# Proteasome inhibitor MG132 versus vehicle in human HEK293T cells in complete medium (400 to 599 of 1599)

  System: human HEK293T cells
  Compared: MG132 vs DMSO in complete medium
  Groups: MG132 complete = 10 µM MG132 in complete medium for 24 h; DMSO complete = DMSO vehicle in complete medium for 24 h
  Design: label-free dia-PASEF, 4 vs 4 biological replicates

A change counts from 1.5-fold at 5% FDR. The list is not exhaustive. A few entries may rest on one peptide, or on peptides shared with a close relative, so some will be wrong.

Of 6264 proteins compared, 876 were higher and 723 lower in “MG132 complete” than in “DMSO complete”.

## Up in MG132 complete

| Gene | Protein | Fold change | Consistent replicates |
| --- | --- | --- | --- |
| MLF1 | Myeloid leukemia factor 1 | 2.8-fold | 4/4 |
| RBIS | Ribosomal biogenesis factor | 2.8-fold | 4/4 |
| ATP2A2 | Sarcoplasmic/endoplasmic reticulum calcium ATPase 2 | 2.8-fold | 4/4 |
| EMC1 | ER membrane protein complex subunit 1 | 2.8-fold | 4/4 |
| MAPK8IP1 | C-Jun-amino-terminal kinase-interacting protein 1 | 2.7-fold | 4/4 |
| KCTD5 | BTB/POZ domain-containing protein KCTD5 | 2.7-fold | 4/4 |
| RRM2 | Ribonucleoside-diphosphate reductase subunit M2 | 2.7-fold | 4/4 |
| PNMA8A | Paraneoplastic antigen-like protein 8A | 2.7-fold | 4/4 |
| CDC123 | Translation initiation factor eIF2 assembly protein | 2.7-fold | 4/4 |
| PPT2 | Lysosomal thioesterase PPT2 | 2.7-fold | 4/4 |
| FBXO28 | F-box only protein 28 | 2.7-fold | 4/4 |
| MDM2 | E3 ubiquitin-protein ligase Mdm2 | 2.7-fold | 4/4 |
| POMP | Proteasome maturation protein | 2.7-fold | 4/4 |
| HTATIP2 | Protein HTATIP2 | 2.7-fold | 2/2 |
| CENPU | Centromere protein U | 2.7-fold | 4/4 |
| HSPA13 | Heat shock 70 kDa protein 13 | 2.7-fold | 4/4 |
| SSX2IP | Afadin- and alpha-actinin-binding protein | 2.7-fold | 4/4 |
| YIPF4 | Protein YIPF4 | 2.7-fold | 4/4 |
| CCDC66 | Coiled-coil domain-containing protein 66 | 2.7-fold | 4/4 |
| BRD2 | Bromodomain-containing protein 2 | 2.7-fold | 4/4 |
| IFRD1 | Interferon-related developmental regulator 1 | 2.7-fold | 4/4 |
| ZWINT | Outer kinetochore KNL1 complex subunit ZWINT | 2.7-fold | 4/4 |
| CREBZF | CREB/ATF bZIP transcription factor | 2.7-fold | 4/4 |
| ASB6 | Ankyrin repeat and SOCS box protein 6 | 2.7-fold | 4/4 |
| HSPH1 | Heat shock protein 105 kDa | 2.6-fold | 4/4 |
| PRKAR1A | cAMP-dependent protein kinase type I-alpha regulatory subunit | 2.6-fold | 4/4 |
| TMCO1 | Calcium load-activated calcium channel | 2.6-fold | 4/4 |
| SHQ1 | Protein SHQ1 homolog | 2.6-fold | 4/4 |
| FAM83G | Protein FAM83G | 2.6-fold | 4/4 |
| UBE2B | Ubiquitin-conjugating enzyme E2 B | 2.6-fold | 4/4 |
| AURKA | Aurora kinase A | 2.6-fold | 4/4 |
| ZNF697 | Zinc finger protein 697 | 2.6-fold | 4/4 |
| BAHD1 | Bromo adjacent homology domain-containing 1 protein | 2.6-fold | 4/4 |
| GMNN | Geminin | 2.6-fold | 4/4 |
| HMGCS1 | Hydroxymethylglutaryl-CoA synthase, cytoplasmic | 2.6-fold | 4/4 |
| DNAJB1 | DnaJ homolog subfamily B member 1 | 2.6-fold | 4/4 |
| COL6A2 | Collagen alpha-2(VI) chain | 2.6-fold | 4/4 |
| TROAP | Tastin | 2.6-fold | 4/4 |
| TAF13 | Transcription initiation factor TFIID subunit 13 | 2.6-fold | 4/4 |
| H3C1/H3-3A/H3-4/… | Histone H3.1 | 2.6-fold | 4/4 |
| TK1 | Thymidine kinase, cytosolic | 2.6-fold | 4/4 |
| PI4K2A | Phosphatidylinositol 4-kinase type 2-alpha | 2.6-fold | 4/4 |
| TYMS | Thymidylate synthase | 2.6-fold | 4/4 |
| TMEM43 | Transmembrane protein 43 | 2.6-fold | 4/4 |
| PLIN2 | Perilipin-2 | 2.6-fold | 4/4 |
| RAB21 | Ras-related protein Rab-21 | 2.6-fold | 4/4 |
| UBR3 | E3 ubiquitin-protein ligase UBR3 | 2.6-fold | 4/4 |
| USP1 | Ubiquitin carboxyl-terminal hydrolase 1 | 2.6-fold | 4/4 |
| ERRFI1 | ERBB receptor feedback inhibitor 1 | 2.5-fold | 4/4 |
| GOLPH3L | Golgi phosphoprotein 3-like | 2.5-fold | 4/4 |
| SQSTM1 | Sequestosome-1 | 2.5-fold | 4/4 |
| FZR1 | Fizzy-related protein homolog | 2.5-fold | 4/4 |
| MGST2 | Microsomal glutathione S-transferase 2 | 2.5-fold | 3/3 |
| DTL | Denticleless protein homolog | 2.5-fold | 4/4 |
| TSPAN9 | Tetraspanin-9 | 2.5-fold | 3/3 |
| ZNF653 | Zinc finger protein 653 | 2.5-fold | 4/4 |
| CENPK | Centromere protein K | 2.5-fold | 4/4 |
| AKIP1 | A-kinase-interacting protein 1 | 2.5-fold | 4/4 |
| MAFG | Transcription factor MafG | 2.5-fold | 4/4 |
| RASEF | Ras and EF-hand domain-containing protein | 2.5-fold | 4/4 |
| ZFP36L1 | mRNA decay activator protein ZFP36L1 | 2.5-fold | 4/4 |
| SLC7A5 | Large neutral amino acids transporter small subunit 1 | 2.5-fold | 4/4 |
| ZNG1C/ZNG1E | Zinc-regulated GTPase metalloprotein activator 1C | 2.5-fold | 4/4 |
| ATF4 | Cyclic AMP-dependent transcription factor ATF-4 | 2.5-fold | 4/4 |
| PDCL | Phosducin-like protein | 2.5-fold | 4/4 |
| TPRN | Taperin | 2.5-fold | 4/4 |
| EAF2 | ELL-associated factor 2 | 2.5-fold | 4/4 |
| PIP5K1A | Phosphatidylinositol 4-phosphate 5-kinase type-1 alpha | 2.5-fold | 4/4 |
| AAR2 | Protein AAR2 homolog | 2.5-fold | 4/4 |
| CCN1 | CCN family member 1 | 2.5-fold | 4/4 |
| ZNF410 | Zinc finger protein 410 | 2.5-fold | 4/4 |
| DLL1 | Delta-like protein 1 | 2.5-fold | 4/4 |
| EBP | 3-beta-hydroxysteroid-Delta(8),Delta(7)-isomerase | 2.5-fold | 2/2 |
| SGO2 | Shugoshin 2 | 2.5-fold | 4/4 |
| AUP1 | Lipid droplet-regulating VLDL assembly factor AUP1 | 2.5-fold | 4/4 |
| SSR4 | Translocon-associated protein subunit delta | 2.5-fold | 4/4 |
| PSMC2 | 26S proteasome regulatory subunit 7 | 2.5-fold | 4/4 |
| MTR | Methionine synthase | 2.5-fold | 4/4 |
| MORC4 | MORC family CW-type zinc finger protein 4 | 2.4-fold | 4/4 |
| SLC7A1 | High affinity cationic amino acid transporter 1 | 2.4-fold | 4/4 |
| WLS | Protein wntless homolog | 2.4-fold | 4/4 |
| TRIM5 | Tripartite motif-containing protein 5 | 2.4-fold | 4/4 |
| LMTK2 | Serine/threonine-protein kinase LMTK2 | 2.4-fold | 4/4 |
| CLSPN | Claspin | 2.4-fold | 4/4 |
| BRME1 | Break repair meiotic recombinase recruitment factor 1 | 2.4-fold | 4/4 |
| SH3BP5 | SH3 domain-binding protein 5 | 2.4-fold | 4/4 |
| ATP6AP2 | Renin receptor | 2.4-fold | 4/4 |
| ZER1 | Protein zer-1 homolog | 2.4-fold | 4/4 |
| ZNF593 | Zinc finger protein 593 | 2.4-fold | 4/4 |
| ZNHIT3 | Zinc finger HIT domain-containing protein 3 | 2.4-fold | 4/4 |
| SERINC3 | Serine incorporator 3 | 2.4-fold | 3/3 |
| EIF3C | Eukaryotic translation initiation factor 3 subunit C | 2.4-fold | 4/4 |
| ZNF3 | Zinc finger protein 3 | 2.4-fold | 4/4 |
| SNAPC1 | snRNA-activating protein complex subunit 1 | 2.4-fold | 3/3 |
| RBM48 | RNA-binding protein 48 | 2.4-fold | 4/4 |
| MED13 | Mediator of RNA polymerase II transcription subunit 13 | 2.4-fold | 4/4 |
| POLR2G | DNA-directed RNA polymerase II subunit RPB7 | 2.4-fold | 4/4 |
| KIF22 | Kinesin-like protein KIF22 | 2.4-fold | 4/4 |
| CDKN1A | Cyclin-dependent kinase inhibitor 1 | 2.4-fold | 4/4 |
| RNF115 | E3 ubiquitin-protein ligase RNF115 | 2.4-fold | 4/4 |

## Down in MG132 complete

| Gene | Protein | Fold change | Consistent replicates |
| --- | --- | --- | --- |
| CHCHD5 | Coiled-coil-helix-coiled-coil-helix domain-containing protein 5 | 2-fold | 4/4 |
| MRPL52 | Large ribosomal subunit protein mL52 | 2-fold | 4/4 |
| R3HDM2 | R3H domain-containing protein 2 | 2-fold | 4/4 |
| UBAC2 | Ubiquitin-associated domain-containing protein 2 | 2-fold | 4/4 |
| ZNF595 | Zinc finger protein 595 | 2-fold | 4/4 |
| RPS29 | Small ribosomal subunit protein uS14 | 2-fold | 4/4 |
| KLF12 | Krueppel-like factor 12 | 1.9-fold | 4/4 |
| ZNF771 | Zinc finger protein 771 | 1.9-fold | 4/4 |
| SDHAF2 | Succinate dehydrogenase assembly factor 2, mitochondrial | 1.9-fold | 4/4 |
| NFIC | Nuclear factor 1 C-type | 1.9-fold | 4/4 |
| AKAP5 | A-kinase anchor protein 5 | 1.9-fold | 4/4 |
| MPLKIP | M-phase-specific PLK1-interacting protein | 1.9-fold | 4/4 |
| SNX9 | Sorting nexin-9 | 1.9-fold | 4/4 |
| CCS | Copper chaperone for superoxide dismutase | 1.9-fold | 4/4 |
| PDLIM1 | PDZ and LIM domain protein 1 | 1.9-fold | 4/4 |
| BOLA3 | BolA-like protein 3 | 1.9-fold | 4/4 |
| CSPG4 | Chondroitin sulfate proteoglycan 4 | 1.9-fold | 4/4 |
| MARK1 | Serine/threonine-protein kinase MARK1 | 1.9-fold | 4/4 |
| ZNF362 | Zinc finger protein 362 | 1.9-fold | 4/4 |
| DENND1A | DENN domain-containing protein 1A | 1.9-fold | 4/4 |
| NDUFA2 | NADH dehydrogenase [ubiquinone] 1 alpha subcomplex subunit 2 | 1.9-fold | 4/4 |
| GEN1 | Flap endonuclease GEN homolog 1 | 1.9-fold | 4/4 |
| RUNX1T1 | Protein CBFA2T1 | 1.9-fold | 4/4 |
| PRAG1 | Inactive tyrosine-protein kinase PRAG1 | 1.9-fold | 4/4 |
| DNPH1 | 5-hydroxymethyl-dUMP N-hydrolase | 1.9-fold | 4/4 |
| LIMA1 | LIM domain and actin-binding protein 1 | 1.9-fold | 4/4 |
| JCAD | Junctional cadherin 5-associated protein | 1.9-fold | 4/4 |
| REL | Proto-oncogene c-Rel | 1.9-fold | 4/4 |
| MRNIP | MRN complex-interacting protein | 1.9-fold | 4/4 |
| PPP1R14A | Protein phosphatase 1 regulatory subunit 14A | 1.9-fold | 4/4 |
| PPM1H | Protein phosphatase 1H | 1.9-fold | 4/4 |
| ZHX3 | Zinc fingers and homeoboxes protein 3 | 1.9-fold | 4/4 |
| TSC22D1 | TSC22 domain family protein 1 | 1.9-fold | 4/4 |
| RHOXF1P3 | Rhox homeobox family member 1 pseudogene 3 | 1.9-fold | 4/4 |
| BOLA1 | BolA-like protein 1 | 1.9-fold | 4/4 |
| HEBP2 | Heme-binding protein 2 | 1.9-fold | 4/4 |
| TPPP3 | Tubulin polymerization-promoting protein family member 3 | 1.9-fold | 4/4 |
| BLOC1S5 | Biogenesis of lysosome-related organelles complex 1 subunit 5 | 1.9-fold | 4/4 |
| PPDPF | Pancreatic progenitor cell differentiation and proliferation factor | 1.9-fold | 4/4 |
| LASP1 | LIM and SH3 domain protein 1 | 1.9-fold | 4/4 |
| ZNF830 | Zinc finger protein 830 | 1.9-fold | 4/4 |
| APOO | MICOS complex subunit MIC26 | 1.9-fold | 4/4 |
| ANKS6 | Ankyrin repeat and SAM domain-containing protein 6 | 1.9-fold | 4/4 |
| LRFN1 | Leucine-rich repeat and fibronectin type III domain-containing protein 1 | 1.9-fold | 4/4 |
| LRRFIP1 | Leucine-rich repeat flightless-interacting protein 1 | 1.9-fold | 4/4 |
| TNKS1BP1 | 182 kDa tankyrase-1-binding protein | 1.9-fold | 4/4 |
| NECTIN1 | Nectin-1 | 1.9-fold | 4/4 |
| IRS2 | Insulin receptor substrate 2 | 1.9-fold | 4/4 |
| PATL1 | Protein PAT1 homolog 1 | 1.9-fold | 4/4 |
| CFDP1 | Craniofacial development protein 1 | 1.9-fold | 4/4 |
| ORC5 | Origin recognition complex subunit 5 | 1.9-fold | 4/4 |
| STIM1 | Stromal interaction molecule 1 | 1.9-fold | 4/4 |
| TRAF2 | TNF receptor-associated factor 2 | 1.9-fold | 4/4 |
| MRPL42 | Large ribosomal subunit protein mL42 | 1.9-fold | 4/4 |
| TMSB4X | Thymosin beta-4 | 1.9-fold | 4/4 |
| SH3BGRL | Adapter SH3BGRL | 1.9-fold | 4/4 |
| ZNF358 | Zinc finger protein 358 | 1.9-fold | 4/4 |
| ZSCAN21 | Zinc finger and SCAN domain-containing protein 21 | 1.9-fold | 2/2 |
| MAML2 | Mastermind-like protein 2 | 1.9-fold | 3/3 |
| HNRNPM | Heterogeneous nuclear ribonucleoprotein M | 1.9-fold | 4/4 |
| PTPN18 | Tyrosine-protein phosphatase non-receptor type 18 | 1.9-fold | 4/4 |
| ZC3H4 | Zinc finger CCCH domain-containing protein 4 | 1.9-fold | 4/4 |
| MAVS | Mitochondrial antiviral-signaling protein | 1.9-fold | 4/4 |
| NR3C2 | Mineralocorticoid receptor | 1.9-fold | 3/3 |
| PPP1R14C | Protein phosphatase 1 regulatory subunit 14C | 1.9-fold | 4/4 |
| DENND4A | C-myc promoter-binding protein | 1.9-fold | 3/3 |
| CABLES1 | CDK5 and ABL1 enzyme substrate 1 | 1.9-fold | 4/4 |
| TRIP6 | Thyroid receptor-interacting protein 6 | 1.9-fold | 4/4 |
| CHCHD1 | Small ribosomal subunit protein mS37 | 1.9-fold | 4/4 |
| RBM20 | RNA-binding protein 20 | 1.8-fold | 4/4 |
| NEDD8 | Ubiquitin-like protein NEDD8 | 1.8-fold | 4/4 |
| BACH2 | Transcription regulator protein BACH2 | 1.8-fold | 4/4 |
| SOX2 | Transcription factor SOX-2 | 1.8-fold | 4/4 |
| STXBP5 | Syntaxin-binding protein 5 | 1.8-fold | 2/2 |
| TUSC1 | Tumor suppressor candidate gene 1 protein | 1.8-fold | 4/4 |
| TXN2 | Thioredoxin, mitochondrial | 1.8-fold | 4/4 |
| TMEM263 | Transmembrane protein 263 | 1.8-fold | 4/4 |
| CARHSP1 | Calcium-regulated heat-stable protein 1 | 1.8-fold | 4/4 |
| ACYP1 | Acylphosphatase-1 | 1.8-fold | 4/4 |
| CUTA | Protein CutA | 1.8-fold | 4/4 |
| ZNF618 | Zinc finger protein 618 | 1.8-fold | 4/4 |
| GET4 | Golgi to ER traffic protein 4 homolog | 1.8-fold | 4/4 |
| PDZD8 | PDZ domain-containing protein 8 | 1.8-fold | 4/4 |
| FHL1 | Four and a half LIM domains protein 1 | 1.8-fold | 4/4 |
| AAMDC | Mth938 domain-containing protein | 1.8-fold | 4/4 |
| DNLZ | DNL-type zinc finger protein | 1.8-fold | 4/4 |
| ATP5PF | ATP synthase peripheral stalk subunit F6, mitochondrial | 1.8-fold | 4/4 |
| AHNAK | Neuroblast differentiation-associated protein AHNAK | 1.8-fold | 4/4 |
| CDC26 | Anaphase-promoting complex subunit CDC26 | 1.8-fold | 4/4 |
| BACC1 | BPTF-associated chromatin complex component 1 | 1.8-fold | 4/4 |
| TXNDC17 | Thioredoxin domain-containing protein 17 | 1.8-fold | 4/4 |
| MRPL40 | Large ribosomal subunit protein mL40 | 1.8-fold | 4/4 |
| EIF4EBP1 | Eukaryotic translation initiation factor 4E-binding protein 1 | 1.8-fold | 4/4 |
| ZNF33A | Zinc finger protein 33A | 1.8-fold | 4/4 |
| AVEN | Cell death regulator Aven | 1.8-fold | 4/4 |
| ANK3 | Ankyrin-3 | 1.8-fold | 4/4 |
| GADD45GIP1 | Large ribosomal subunit protein mL64 | 1.8-fold | 4/4 |
| HDGFL2 | Hepatoma-derived growth factor-related protein 2 | 1.8-fold | 4/4 |
| SF3B5 | Splicing factor 3B subunit 5 | 1.8-fold | 4/4 |
| GATC | Glutamyl-tRNA(Gln) amidotransferase subunit C, mitochondrial | 1.8-fold | 4/4 |